Mesocricetus auratus Alg1 – Chitobiosyldiphosphodolichol beta-mannosyltransferase

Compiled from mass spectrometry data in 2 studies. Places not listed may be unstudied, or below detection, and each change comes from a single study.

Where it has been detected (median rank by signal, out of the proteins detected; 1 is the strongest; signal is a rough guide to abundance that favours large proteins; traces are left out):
- inferior colliculus: no. 3000 of 5000 (1 study)
- BHK-21 cells: no. 4300 of 7000 (1 study)

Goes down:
- 4 °C cold exposure vs 37 °C — hamster BHK-21 fibroblast cells — 1.4-fold (n=4)